RNA demethylase ALKBH5 (Alkbh5) in Rattus norvegicus

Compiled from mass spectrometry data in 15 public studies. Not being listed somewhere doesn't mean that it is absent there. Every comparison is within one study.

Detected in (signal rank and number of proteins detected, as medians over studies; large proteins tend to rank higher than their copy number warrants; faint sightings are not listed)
- PC12 cells | no. 1300 of 3900 (1 study)
- INS-1E cells | no. 3600 of 10000 (1 study)
- INS-1 832/13 cells | no. 2100 of 3200 (1 study)
- spermatocytes | no. 2500 of 4300 (1 study)
- INS-1 cells | no. 2900 of 5000 (1 study)
- spermatids | no. 2700 of 4200 (1 study)
- Sertoli cells | no. 2800 of 4400 (1 study)
- thymus | no. 2600 of 3800 (1 study)
- kidney tubules | no. 3500 of 5900 (1 study)
- primitive heart tube | no. 4100 of 7100 (1 study)
- liver | no. 3800 of 5900 (2 studies, 2800 to 4800)
- heart primordium | no. 4200 of 7200 (1 study)
- kidney | no. 4500 of 7600 (2 studies, 3600 to 5400)
- cultured neuronal cells | no. 4100 of 6300 (1 study)
- testis | no. 3900 of 5600 (1 study)

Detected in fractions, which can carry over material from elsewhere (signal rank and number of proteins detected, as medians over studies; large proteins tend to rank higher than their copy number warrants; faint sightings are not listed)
- INS-1E cells, membranes | no. 2100 of 9300 (1 study)
- INS-1E cells, nucleus | no. 2200 of 9300 (1 study)

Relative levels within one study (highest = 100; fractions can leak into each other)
- fractions of INS-1E cells: nucleus 100, membranes 88, whole 42, cytoplasm 17

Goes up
- 7-day myotubes vs undifferentiated myoblasts, in membrane-enriched fraction of rat L6 myoblast cell line differentiated into myotubes: 1.3x (n=3)

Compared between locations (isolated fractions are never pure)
- cytoplasm vs total lysate, in Rattus norvegicus INS-1E cells: 3.7x lower (n=3)
- membrane fraction vs total lysate, in Rattus norvegicus INS-1E cells: 1.6x higher (n=3)
- nucleus vs total lysate, in Rattus norvegicus INS-1E cells: 2.2x higher (n=3)

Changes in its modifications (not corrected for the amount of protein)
- S372 phosphorylation (D3ZKD3): DNP vs untreated, in differentiated rat L6 myotubes: 2.6x lower (n=4)
- S372 phosphorylation (D3ZKD3): aripiprazole vs untreated, in differentiated rat L6 myotubes: 3x lower (n=4)
- S372 phosphorylation (D3ZKD3): hyperosmotic stress vs untreated, in differentiated rat L6 myotubes: 1.8x lower (n=3)
- S385 phosphorylation (D3ZKD3): thapsigargin vs untreated, in differentiated rat L6 myotubes: 1.9x lower (n=4)